CNTNAP4 Contactin-associated protein-like 4, Homo sapiens [Q9C0A0]

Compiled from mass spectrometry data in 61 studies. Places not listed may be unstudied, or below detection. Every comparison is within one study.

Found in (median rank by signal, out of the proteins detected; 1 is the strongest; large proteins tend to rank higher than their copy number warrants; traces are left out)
• LP-1 cells | rank 200 of 8100 (1 study)
• OPM-2 cells | rank 260 of 8100 (1 study)
• SK-MEL-2 cells | rank 290 of 6600 (1 study)
• testis | rank 170 of 2000 (1 study)
• chorionic villi | rank 140 of 1500 (1 study)
• urinary bladder | rank 240 of 1600 (1 study)
• LPS141 cells | rank 550 of 6600 (1 study)
• mobilized peripheral blood CD34+ cells | rank 770 of 8300 (1 study)
• NCI-H2030 cells | rank 720 of 6200 (1 study)
• cerebrospinal fluid | rank 310 of 820 (25 studies, middle half 230 to 370)
• prostate | rank 400 of 720 (1 study)
• leukemic stem/progenitor cells | rank 1400 of 7800 (1 study)
• C-33 A cells | rank 600 of 1400 (1 study)
• NCI-H1975 cells | rank 1700 of 7900 (1 study)
• aqueous humor | rank 740 of 1500 (2 studies, 510 to 970)
• MelJuSo cells | rank 1600 of 6700 (1 study)
• BJ fibroblasts | rank 1000 of 2500 (1 study)
• frontal cortex | rank 1800 of 5500 (2 studies, 1200 to 2400)
• decidua | rank 1100 of 1900 (1 study)
• BLM cells | rank 2200 of 7700 (1 study)
• iPSC-derived cortical neurons | rank 1900 of 4600 (1 study)
• white matter | rank 2400 of 6900 (1 study)
• prefrontal cortex | rank 3100 of 8500 (1 study)
• cerebral cortex | rank 3000 of 6100 (2 studies, 2900 to 3100)
• cerebellum | rank 2400 of 3700 (1 study)
• substantia nigra | rank 3200 of 5200 (1 study)
• cerebral organoids | rank 3700 of 6100 (1 study)
• entorhinal cortex | rank 3300 of 4800 (1 study)
• temporal cortex | rank 3700 of 5300 (1 study)
• iPSC-derived neurons | rank 4400 of 6600 (1 study)
• iPSC-derived dopaminergic neurons | rank 5500 of 8800 (1 study)
• ovarian tumor | rank 5700 of 8900 (1 study)

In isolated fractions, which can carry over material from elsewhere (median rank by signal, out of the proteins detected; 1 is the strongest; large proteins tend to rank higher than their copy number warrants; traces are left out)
• cerebrospinal fluid, extracellular vesicles | rank 220 of 1300 (1 study)
• cerebrospinal fluid, bead-enriched fraction | rank 290 of 1500 (1 study)
• foreskin fibroblasts, cytoplasm | rank 1300 of 5900 (1 study)

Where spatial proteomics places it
• nucleus (UniProt gives presynaptic cell membrane) | NCI-H1568 cells, NCI-H1975 cells, NCI-H2009 cells, NCI-H727 cells

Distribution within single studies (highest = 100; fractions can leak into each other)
• LPS141 cells 100, Jurkat cells 73, NCI-H1975 cells 70, BLM cells 47, down to NCI-H2030 cells 11
• K562 cells 100, NOMO-1 cells 51, MOLM-16 cells 35

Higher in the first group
• human A375 melanoma cells; riboflavin-deficient vs 1 µM riboflavin medium, 144 h: 1.7× (n=5)
• extracellular vesicles isolated from human amniotic fluid; term vs second trimester gestation: 3.5× (n=6)
• human hiPSC-derived Ngn2-induced neurons vs human hiPSCs; Ngn2-induced neurons (18 days) vs hiPSCs: 6.8× (n=2)
• human iPSC-derived NGN2-induced glial-free excitatory neurons (igNeurons) differentiated from iPSCs; 9 days of differentiation vs undifferentiated iPSCs: quantified only in Day 9 (n=3)
• human iPSC-derived NGN2-induced glial-free excitatory neurons (igNeurons) differentiated from iPSCs; day 15 vs day 9 of differentiation: 2.3× (n=3)
• human iPSC-derived NGN2-induced glial-free excitatory neurons (igNeurons) differentiated from iPSCs; day 40 neurons vs undifferentiated iPSCs: quantified only in Day 40 (n=3)

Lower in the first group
• human induced pluripotent stem cells 201B7 vs human dermal fibroblasts HDF1388 in culture; iPSC 201B7 vs parental dermal fibroblasts: quantified only in Fibroblasts (n=3)
• urothelial bladder cancer tissue from patients; stage T2-T3 grade 3 vs stage Ta grade 1 tumours: 2.2× (n=6)

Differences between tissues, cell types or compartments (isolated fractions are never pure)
• cortical brain tissue of healthy adult humans; isolated cerebral vessels vs bulk cortical tissue: 3.8× lower (n=4)
• Homo sapiens foreskin fibroblasts; nuclear vs cytoplasmic fraction, mock-infected: 50× higher (n=3)